**At3g13882 (Large ribosomal subunit protein bL34m) in Arabidopsis thaliana [AT3G13882]**

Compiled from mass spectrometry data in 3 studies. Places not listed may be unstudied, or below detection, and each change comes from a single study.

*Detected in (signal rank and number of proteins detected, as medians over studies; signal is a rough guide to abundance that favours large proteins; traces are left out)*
  whole plant	rank 5000 of 8500 (2 studies, 4500 to 5500)

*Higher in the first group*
  nitrogen starvation vs control with nitrogen, in atg5 knockout, in Arabidopsis thaliana plants: 1.6× (n=4)

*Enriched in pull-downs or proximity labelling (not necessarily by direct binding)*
  PNET1-TurboID pull-down vs wild type, in streptavidin pull-downs of biotinylated proteins from 4-day-old Arabidopsis thaliana seedlings: quantified only in PNET1-TurboID (n=2)